Title: GRIN2A, Glutamate receptor ionotropic, NMDA 2A in Homo sapiens

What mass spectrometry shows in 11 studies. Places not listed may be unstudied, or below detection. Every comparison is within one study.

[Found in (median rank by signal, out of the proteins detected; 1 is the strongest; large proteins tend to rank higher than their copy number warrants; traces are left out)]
* prefrontal cortex  #1900 of 8500 (1 study)
* perirhinal cortex  #2200 of 4900 (1 study)
* heart left ventricle  #1700 of 2500 (1 study)
* cerebral cortex  #2700 of 5600 (3 studies, 1600 to 3500)
* white matter  #3100 of 6900 (1 study)
* temporal cortex  #2800 of 5300 (1 study)
* entorhinal cortex  #2700 of 4800 (1 study)
* CA1 region of hippocampus  #3000 of 5300 (1 study)
* hippocampus  #3200 of 5000 (2 studies, 3100 to 3200)

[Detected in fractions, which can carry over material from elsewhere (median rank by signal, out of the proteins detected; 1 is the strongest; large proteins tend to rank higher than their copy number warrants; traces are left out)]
* angular gyrus, sarkosyl-insoluble fraction  #1200 of 7500 (1 study)

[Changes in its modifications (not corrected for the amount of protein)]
* T300 phosphorylation (Q12879): CRP-XL (10 µg/ml, 5 min) vs resting [washed blood platelets from healthy adult volunteers]: 1.3x lower (n=5)